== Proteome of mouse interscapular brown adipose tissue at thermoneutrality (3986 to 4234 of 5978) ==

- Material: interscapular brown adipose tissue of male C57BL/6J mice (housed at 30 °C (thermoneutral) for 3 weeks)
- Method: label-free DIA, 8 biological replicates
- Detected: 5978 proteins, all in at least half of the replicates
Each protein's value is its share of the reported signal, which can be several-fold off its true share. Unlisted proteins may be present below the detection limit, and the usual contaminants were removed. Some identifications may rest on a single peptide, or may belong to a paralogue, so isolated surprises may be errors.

Nat2 (Arylamine N-acetyltransferase 2): 7 ppm, detected in 7 of 8; Ptpn4 (Tyrosine-protein phosphatase non-receptor type 4): 7 ppm; Derpc (Decreased expression in renal and prostate cancer protein): 7 ppm; Rcsd1 (CapZ-interacting protein): 7 ppm; Snrnp40 (U5 small nuclear ribonucleoprotein 40 kDa protein): 7 ppm; Serpina3c (Serine protease inhibitor A3C): 7 ppm; Nop16 (Nucleolar protein 16): 7 ppm; Ap2s1 (AP-2 complex subunit sigma): 7 ppm; Synpo2 (Synaptopodin-2): 7 ppm; Vps11 (Vacuolar protein sorting-associated protein 11 homolog): 7 ppm, detected in 7 of 8; Polr2b (DNA-directed RNA polymerase II subunit RPB2): 7 ppm.
Tkfc (Triokinase/FMN cyclase): 7 ppm; Supt5h (Transcription elongation factor SPT5): 7 ppm; Trip6 (Thyroid receptor-interacting protein 6): 7 ppm; Tmcc3 (Transmembrane and coiled-coil domain protein 3): 7 ppm; Dus3l (tRNA-dihydrouridine(47) synthase [NAD(P)(+)]-like): 7 ppm; Trappc2l (Trafficking protein particle complex subunit 2-like protein): 6.9 ppm; Arid1a/Anxa1 (AT-rich interactive domain-containing protein 1A): 6.9 ppm; Gstm7 (Glutathione S-transferase Mu 7): 6.9 ppm; Tafazzin (Tafazzin): 6.9 ppm; Rnf11 (RING finger protein 11): 6.9 ppm; Ncor1 (Nuclear receptor corepressor 1): 6.9 ppm, detected in 7 of 8.
Scamp1 (Secretory carrier-associated membrane protein 1): 6.9 ppm; Ctbp2 (C-terminal-binding protein 2): 6.9 ppm, detected in 7 of 8; Rabac1 (Prenylated Rab acceptor protein 1): 6.9 ppm, detected in 7 of 8; Mrps11 (Small ribosomal subunit protein uS11m): 6.9 ppm; Lrrc40 (Leucine-rich repeat-containing protein 40): 6.9 ppm; Eps8l2 (Epidermal growth factor receptor kinase substrate 8-like protein 2): 6.9 ppm; Zw10 (Centromere/kinetochore protein zw10 homolog): 6.9 ppm; Irf2bp1 (Interferon regulatory factor 2-binding protein 1): 6.9 ppm; H2-Eb1 (H-2 class II histocompatibility antigen, E-S beta chain): 6.9 ppm; Calcoco1 (Calcium-binding and coiled-coil domain-containing protein 1): 6.9 ppm; Nucks1 (Nuclear ubiquitous casein and cyclin-dependent kinase substrate 1): 6.9 ppm.
Itgb4 (Integrin beta-4): 6.9 ppm; Hydin (Hydrocephalus-inducing protein): 6.8 ppm; Gsk3b (Glycogen synthase kinase-3 beta): 6.8 ppm; Dlg3/Dlg1 (Disks large homolog 3): 6.8 ppm; Ubap2 (Ubiquitin-associated protein 2): 6.8 ppm; Jak1 (Tyrosine-protein kinase JAK1): 6.8 ppm; Galc (Galactocerebrosidase): 6.8 ppm, detected in 6 of 8; Tcf25 (Ribosome quality control complex subunit TCF25): 6.8 ppm; Sike1 (Suppressor of IKBKE 1): 6.8 ppm; Trio (Triple functional domain protein): 6.8 ppm, detected in 7 of 8; Rnf148 (RING finger protein 148): 6.8 ppm.
Mospd1 (Motile sperm domain-containing protein 1): 6.8 ppm; Nup88 (Nuclear pore complex protein Nup88): 6.8 ppm; Habp4 (Intracellular hyaluronan-binding protein 4): 6.8 ppm; Brd4 (Bromodomain-containing protein 4): 6.8 ppm; Epdr1 (Mammalian ependymin-related protein 1): 6.8 ppm; Efr3a (Protein EFR3 homolog A): 6.8 ppm; Vmp1 (Vacuole membrane protein 1): 6.8 ppm, detected in 6 of 8; Birc6 (Dual E2 ubiquitin-conjugating enzyme/E3 ubiquitin-protein ligase BIRC6): 6.8 ppm; Uri1 (Unconventional prefoldin RPB5 interactor): 6.8 ppm; Tnnc1 (Troponin C, slow skeletal and cardiac muscles): 6.8 ppm, detected in 5 of 8; Rap1gap2 (Rap1 GTPase-activating protein 2): 6.8 ppm, detected in 4 of 8.
Cadm4 (Cell adhesion molecule 4): 6.8 ppm, detected in 7 of 8; Zmat2 (Zinc finger matrin-type protein 2): 6.8 ppm, detected in 7 of 8; Snx15 (Sorting nexin-15): 6.8 ppm; Zc3h4 (Zinc finger CCCH domain-containing protein 4): 6.8 ppm; Usp39 (Ubiquitin carboxyl-terminal hydrolase 39): 6.8 ppm; Bod1 (Biorientation of chromosomes in cell division protein 1): 6.8 ppm, detected in 7 of 8; Pex16 (Peroxisomal membrane protein PEX16): 6.8 ppm; Rsl1d1 (Ribosomal L1 domain-containing protein 1): 6.8 ppm; Mrc2 (C-type mannose receptor 2): 6.8 ppm; Eipr1 (EARP and GARP complex-interacting protein 1): 6.8 ppm; Cox18 (Cytochrome c oxidase assembly protein COX18, mitochondrial): 6.7 ppm, detected in 7 of 8.
Alg2 (Alpha-1,3/1,6-mannosyltransferase ALG2): 6.7 ppm; Commd9 (COMM domain-containing protein 9): 6.7 ppm; Erg (Transcriptional regulator ERG): 6.7 ppm; Pabir1 (P2R1A-PPP2R2A-interacting phosphatase regulator 1): 6.7 ppm, detected in 7 of 8; Sdf2l1 (Stromal cell-derived factor 2-like protein 1): 6.7 ppm; Map3k20 (Mitogen-activated protein kinase kinase kinase 20): 6.7 ppm; Naa10 (N-alpha-acetyltransferase 10): 6.7 ppm; Mblac1 (Metallo-beta-lactamase domain-containing protein 1): 6.7 ppm; Bcap29 (B-cell receptor-associated protein 29): 6.7 ppm; Ctif (CBP80/20-dependent translation initiation factor): 6.7 ppm; Abhd4 ((Lyso)-N-acylphosphatidylethanolamine lipase): 6.7 ppm.
Triqk (Triple QxxK/R motif-containing protein): 6.7 ppm; Prkaa2 (5'-AMP-activated protein kinase catalytic subunit alpha-2): 6.7 ppm, detected in 7 of 8; Gde1 (Glycerophosphodiester phosphodiesterase 1): 6.7 ppm; Gabarap (Gamma-aminobutyric acid receptor-associated protein): 6.7 ppm; Map1s (Microtubule-associated protein 1S): 6.7 ppm; Cops7b (COP9 signalosome complex subunit 7b): 6.7 ppm; Commd5 (COMM domain-containing protein 5): 6.7 ppm; Gsk3a (Glycogen synthase kinase-3 alpha): 6.7 ppm; Suv39h1 (Histone-lysine N-methyltransferase SUV39H1): 6.7 ppm; Crtc1 (CREB-regulated transcription coactivator 1): 6.7 ppm; Tigar (Fructose-2,6-bisphosphatase TIGAR): 6.6 ppm.
Csnk1g1 (Casein kinase I isoform gamma-1): 6.6 ppm, detected in 7 of 8; Trappc11 (Trafficking protein particle complex subunit 11): 6.6 ppm; Itga2b (Integrin alpha-IIb): 6.6 ppm, detected in 7 of 8; Enah (Protein enabled homolog): 6.6 ppm; Hfe (Hereditary hemochromatosis protein homolog): 6.6 ppm; Pgghg (Protein-glucosylgalactosylhydroxylysine glucosidase): 6.6 ppm; Adam15 (Disintegrin and metalloproteinase domain-containing protein 15): 6.6 ppm; Tcim (Transcriptional and immune response regulator): 6.6 ppm, detected in 6 of 8; Ppil1 (Peptidyl-prolyl cis-trans isomerase-like 1): 6.6 ppm; Eif4g3 (Eukaryotic translation initiation factor 4 gamma 3): 6.6 ppm; Pkn2 (Serine/threonine-protein kinase N2): 6.6 ppm.
Plxdc2 (Plexin domain-containing protein 2): 6.6 ppm; Htt (Huntingtin): 6.6 ppm; Prcp (Lysosomal Pro-X carboxypeptidase): 6.6 ppm, detected in 6 of 8; Ripor1 (Rho family-interacting cell polarization regulator 1): 6.6 ppm; Atg2b (Autophagy-related protein 2 homolog B): 6.6 ppm; Angptl2 (Angiopoietin-related protein 2): 6.6 ppm, detected in 7 of 8; Kif2a (Kinesin-like protein KIF2A): 6.6 ppm; Pacs1 (Phosphofurin acidic cluster sorting protein 1): 6.6 ppm; Stat5b (Signal transducer and activator of transcription 5B): 6.6 ppm; Yif1b (Protein YIF1B): 6.6 ppm; Cdk4 (Cyclin-dependent kinase 4): 6.5 ppm.
Mios (GATOR2 complex protein MIOS): 6.5 ppm; Serf2 (Small EDRK-rich factor 2): 6.5 ppm, detected in 7 of 8; Lin7a (Protein lin-7 homolog A): 6.5 ppm; Abcf3 (ATP-binding cassette sub-family F member 3): 6.5 ppm; Atg7 (Ubiquitin-like modifier-activating enzyme ATG7): 6.5 ppm; Wipf2 (WAS/WASL-interacting protein family member 2): 6.5 ppm; Scyl1 (N-terminal kinase-like protein): 6.5 ppm; Epb41l3 (Band 4.1-like protein 3): 6.5 ppm; Atg4b (Cysteine protease ATG4B): 6.5 ppm, detected in 7 of 8; Trappc6b (Trafficking protein particle complex subunit 6B): 6.5 ppm; Ripk1 (Receptor-interacting serine/threonine-protein kinase 1): 6.5 ppm.
Eif2b5 (Translation initiation factor eIF2B subunit epsilon): 6.5 ppm; Myo1d (Unconventional myosin-Id): 6.5 ppm; Carnmt1 (Carnosine N-methyltransferase): 6.5 ppm; Commd7 (COMM domain-containing protein 7): 6.5 ppm; Clasp1 (CLIP-associating protein 1): 6.5 ppm; Dpyd (Dihydropyrimidine dehydrogenase [NADP(+)]): 6.5 ppm, detected in 7 of 8; Rcbtb2 (RCC1 and BTB domain-containing protein 2): 6.5 ppm, detected in 7 of 8; Csrp2 (Cysteine and glycine-rich protein 2): 6.5 ppm; Tmem201 (Transmembrane protein 201): 6.5 ppm; Pex3 (Peroxisomal biogenesis factor 3): 6.5 ppm; Ark2n (Protein ARK2N): 6.5 ppm.
Crtc2 (CREB-regulated transcription coactivator 2): 6.5 ppm, detected in 6 of 8; Rhag (Ammonium transporter Rh type A): 6.5 ppm, detected in 7 of 8; Map2k3 (Dual specificity mitogen-activated protein kinase kinase 3): 6.4 ppm; Lgmn (Legumain): 6.4 ppm; Lyrm9 (LYR motif-containing protein 9): 6.4 ppm; Ilkap (Integrin-linked kinase-associated serine/threonine phosphatase 2C): 6.4 ppm; Pmvk (Phosphomevalonate kinase): 6.4 ppm; Pigk (GPI-anchor transamidase): 6.4 ppm; Commd6 (COMM domain-containing protein 6): 6.4 ppm; Zfpl1 (Zinc finger protein-like 1): 6.4 ppm; Bacc1 (BPTF-associated chromatin complex component 1): 6.4 ppm.
Triobp (TRIO and F-actin-binding protein): 6.4 ppm; Uba5 (Ubiquitin-like modifier-activating enzyme 5): 6.4 ppm; Sumf2 (Inactive C-alpha-formylglycine-generating enzyme 2): 6.4 ppm; Gnpda2 (Glucosamine-6-phosphate deaminase 2): 6.4 ppm, detected in 6 of 8; Dock7 (Dedicator of cytokinesis protein 7): 6.4 ppm; Alox5ap (Arachidonate 5-lipoxygenase-activating protein): 6.3 ppm; Ttc7b (Tetratricopeptide repeat protein 7B): 6.3 ppm; Poglut1 (Protein O-glucosyltransferase 1): 6.3 ppm; Snx17 (Sorting nexin-17): 6.3 ppm, detected in 6 of 8; Slc25a32 (Solute carrier family 25 member 32): 6.3 ppm; Cep43 (Centrosomal protein 43): 6.3 ppm.
Son (Protein SON): 6.3 ppm; Gucy1a1 (Guanylate cyclase soluble subunit alpha-1): 6.3 ppm; Hspb2 (Heat shock protein beta-2): 6.3 ppm, detected in 5 of 8; She (SH2 domain-containing adapter protein E): 6.3 ppm; Trim16 (Tripartite motif-containing protein 16): 6.3 ppm; Wdr45 (WD repeat domain phosphoinositide-interacting protein 4): 6.3 ppm, detected in 7 of 8; Aida (Axin interactor, dorsalization-associated protein): 6.3 ppm, detected in 7 of 8; Smim11 (Small integral membrane protein 11): 6.3 ppm, detected in 7 of 8; Nup107 (Nuclear pore complex protein Nup107): 6.3 ppm; Dst (Dystonin): 6.3 ppm; Rbmx (RNA-binding motif protein, X chromosome): 6.3 ppm.
P01643 (Ig kappa chain V-V region MOPC 173): 6.3 ppm; Myef2 (Myelin expression factor 2): 6.3 ppm; Cpd (Carboxypeptidase D): 6.3 ppm; Gabpa (GA-binding protein alpha chain): 6.3 ppm; Seh1l (Nucleoporin SEH1): 6.3 ppm; Mif4gd (MIF4G domain-containing protein): 6.3 ppm; Pofut1 (GDP-fucose protein O-fucosyltransferase 1): 6.3 ppm; Numb (Protein numb homolog): 6.3 ppm; Bcas3 (BCAS3 microtubule associated cell migration factor): 6.3 ppm; Tmem223 (Transmembrane protein 223): 6.3 ppm; Nxn (Nucleoredoxin): 6.3 ppm.
Rab23 (Ras-related protein Rab-23): 6.3 ppm; Pbxip1 (Pre-B-cell leukemia transcription factor-interacting protein 1): 6.3 ppm; Abat (4-aminobutyrate aminotransferase, mitochondrial): 6.3 ppm; Cetn2 (Centrin-2): 6.2 ppm; P33monox (Putative monooxygenase p33MONOX): 6.2 ppm; Etfbkmt (Electron transfer flavoprotein beta subunit lysine methyltransferase): 6.2 ppm; Nrbp2 (Nuclear receptor-binding protein 2): 6.2 ppm; Aup1 (Lipid droplet-regulating VLDL assembly factor AUP1): 6.2 ppm; Fam151b (Protein FAM151B): 6.2 ppm; Dnajc1 (DnaJ homolog subfamily C member 1): 6.2 ppm, detected in 6 of 8; Ints1 (Integrator complex subunit 1): 6.2 ppm, detected in 6 of 8.
Emcn (Endomucin): 6.2 ppm, detected in 5 of 8; Polr2c (DNA-directed RNA polymerase II subunit RPB3): 6.2 ppm; Septin10 (Septin-10): 6.2 ppm; Bloc1s2 (Biogenesis of lysosome-related organelles complex 1 subunit 2): 6.2 ppm; Eps8 (Epidermal growth factor receptor kinase substrate 8): 6.2 ppm; Cul4b/Cul4a (Cullin-4B): 6.2 ppm; Dhrs3 (Short-chain dehydrogenase/reductase 3): 6.2 ppm; Treml1 (Trem-like transcript 1 protein): 6.2 ppm, detected in 7 of 8; Leo1 (RNA polymerase-associated protein LEO1): 6.2 ppm; Rabgap1 (Rab GTPase-activating protein 1): 6.2 ppm; Pros1 (Vitamin K-dependent protein S): 6.2 ppm.
Map2 (Microtubule-associated protein 2): 6.2 ppm; Itgb5 (Integrin beta-5): 6.1 ppm; Rilpl1 (RILP-like protein 1): 6.1 ppm; Fmnl1 (Formin-like protein 1): 6.1 ppm; Ugt1a6 (UDP-glucuronosyltransferase 1A6): 6.1 ppm; Papss1 (Bifunctional 3'-phosphoadenosine 5'-phosphosulfate synthase 1): 6.1 ppm; Retreg2 (Reticulophagy regulator 2): 6.1 ppm, detected in 6 of 8; Ggt5 (Glutathione hydrolase 5 proenzyme): 6.1 ppm; Scfd2 (Sec1 family domain-containing protein 2): 6.1 ppm; Plin2 (Perilipin-2): 6.1 ppm, detected in 7 of 8; Rbm15 (RNA-binding protein 15): 6.1 ppm.
Hdac2 (Histone deacetylase 2): 6.1 ppm, detected in 7 of 8; Rnf14 (E3 ubiquitin-protein ligase RNF14): 6.1 ppm; Tmem141 (Transmembrane protein 141): 6.1 ppm; Zc3h13 (Zinc finger CCCH domain-containing protein 13): 6.1 ppm, detected in 7 of 8; Magee1 (Melanoma-associated antigen E1): 6.1 ppm, detected in 6 of 8; P03976 (Ig kappa chain V-II region 17S29.1): 6.1 ppm, detected in 6 of 8; Naa35 (N-alpha-acetyltransferase 35, NatC auxiliary subunit): 6.1 ppm; Cdc23 (Cell division cycle protein 23 homolog): 6.1 ppm, detected in 7 of 8; Ncaph (Condensin complex subunit 2): 6.1 ppm, detected in 7 of 8; Ublcp1 (Ubiquitin-like domain-containing CTD phosphatase 1): 6.1 ppm; Gabarapl1 (Gamma-aminobutyric acid receptor-associated protein-like 1): 6.1 ppm.
Kdr (Vascular endothelial growth factor receptor 2): 6.1 ppm; Arhgef2 (Rho guanine nucleotide exchange factor 2): 6.1 ppm; Vps33a (Vacuolar protein sorting-associated protein 33A): 6 ppm; Ushbp1 (Harmonin-binding protein USHBP1): 6 ppm; Pm20d2 (Xaa-Arg dipeptidase): 6 ppm; Szrd1 (SUZ RNA-binding domain-containing): 6 ppm; Elmod2 (ELMO domain-containing protein 2): 6 ppm, detected in 7 of 8; Cetn3 (Centrin-3): 6 ppm; Pde8a (High affinity cAMP-specific and IBMX-insensitive 3',5'-cyclic phosphodiesterase 8A): 6 ppm; Stk38l (Serine/threonine-protein kinase 38-like): 6 ppm, detected in 7 of 8; Snx4 (Sorting nexin-4): 6 ppm.
Cul4a (Cullin-4A): 6 ppm; Ifi204 (Interferon-activable protein 204): 6 ppm; Nexn (Nexilin): 6 ppm, detected in 7 of 8; Lrba (Lipopolysaccharide-responsive and beige-like anchor protein): 6 ppm; Masp1 (Mannan-binding lectin serine protease 1): 6 ppm; Cdkn1c (Cyclin-dependent kinase inhibitor 1C): 6 ppm; Stk11 (Serine/threonine-protein kinase STK11): 6 ppm; Nup35 (Nucleoporin NUP35): 6 ppm; Tspan14 (Tetraspanin-14): 6 ppm; Fgd5 (FYVE, RhoGEF and PH domain-containing protein 5): 6 ppm, detected in 7 of 8; Ntrk2 (BDNF/NT-3 growth factors receptor): 6 ppm, detected in 7 of 8.
Pole3 (DNA polymerase epsilon subunit 3): 5.9 ppm; Snx21 (Sorting nexin-21): 5.9 ppm, detected in 6 of 8; Stat6 (Signal transducer and transcription activator 6): 5.9 ppm, detected in 7 of 8; Hlf (Hepatic leukemia factor): 5.9 ppm, detected in 6 of 8; Rnf31 (E3 ubiquitin-protein ligase RNF31): 5.9 ppm; Ppp1r21 (Protein phosphatase 1 regulatory subunit 21): 5.9 ppm; Adcy9 (Adenylate cyclase type 9): 5.9 ppm.